Escherichia coli yiiS – UPF0381 protein YiiS

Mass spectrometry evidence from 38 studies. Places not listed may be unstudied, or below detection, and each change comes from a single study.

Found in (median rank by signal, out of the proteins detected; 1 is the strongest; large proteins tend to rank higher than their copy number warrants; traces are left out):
* cultured cells (Escherichia coli with Eggerthella lenta) — no. 580 of 1300 (1 study)
* cultured cells (Escherichia coli with Escherichia phage hildybeyeler) — no. 810 of 2400 (1 study)
* cultured cells — no. 900 of 2000 (30 studies, middle half 640 to 1200)
* biofilm — no. 1100 of 2100 (2 studies, 950 to 1200)
* cultured cells (Escherichia coli with Escherichia virus T7) — no. 1900 of 2700 (1 study)

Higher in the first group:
* ssrA deletion vs wild type, mid-log in LB, in Escherichia coli BW25113 cultures: 2x (n=3)
* fur ryhB double deletion vs wild type, anaerobic growth, in uropathogenic Escherichia coli CFT073 cells grown in MOPS glucose minimal medium: 1.6x (n=3)
* aerobic vs anaerobic growth, wild type, in Escherichia coli K-12 MG1655 cells grown in MOPS glucose minimal medium: 3.6x (n=3)
* early stationary phase vs exponential phase, in Escherichia coli K-12 DH5α cells grown in M9LB medium: 3.5x (n=3)
* early stationary phase vs exponential phase, in OOPS interphase (protein-RNA adducts) from UV-cross-linked Escherichia coli K-12 DH5α cells grown in M9LB medium: 2x (n=3)
* 5x rnpA49 amplification vs rnpA49 parent, both at 40 C, in Escherichia coli K-12 MG1655 cultures: 1.6x (n=2)

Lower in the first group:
* 90 min outgrowth vs stationary phase (0 min), in Escherichia coli K-12 cells growing in LB: 4.1x (n=2)
* hfq deletion vs wild type, in Escherichia coli K-12 MG1655 cells grown in Gutnick minimal medium and nitrogen-starved for 24 h: 2.6x (n=3)
* mnmA deletion vs wild type, in Escherichia coli BW25113 cells grown anaerobically in LB with nitrate: 1.8x (n=3)
* 0.95 mM glyphosate from start (chronic) vs vehicle control, in Escherichia coli K-12 MG1655 cultures in minimal medium: 1.9x (n=3)
* evolved K4Me1 vs K4e parental strain, during mevalonate production, in engineered formatotrophic Escherichia coli K4 strains carrying the mevalonate pathway plasmid: 3.7x (n=4)
* evolved K4Me2 vs K4e parental strain, during mevalonate production, in engineered formatotrophic Escherichia coli K4 strains carrying the mevalonate pathway plasmid: quantified only in K4e parent (n=4)
* glucose plus casamino acids vs glucose only, strain LY177, in Escherichia coli cells grown in M9 minimal medium: 1.6x (n=3)

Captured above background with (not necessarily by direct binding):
* DXPS-ABP 1 adduct pull-down vs biotin control, in pull-downs from Escherichia coli MG1655 lysate with immobilized DXPS-ABP 1 adducts: 7.7x (n=3, technical repeats)